== RIMOC1 (RAB7A interacting MON1-CCZ1 complex subunit 1) in Bos taurus [E1BBG4] ==

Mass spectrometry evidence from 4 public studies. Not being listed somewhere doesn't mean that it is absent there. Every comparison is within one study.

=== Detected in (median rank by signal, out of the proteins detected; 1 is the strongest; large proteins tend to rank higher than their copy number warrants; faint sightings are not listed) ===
- submandibular gland [no. 1400 of 3100 (1 study)]
- arcuate nucleus [no. 2600 of 4300 (1 study)]
- granulosa cells [no. 2800 of 4100 (1 study)]
- kidney [no. 3500 of 5200 (1 study)]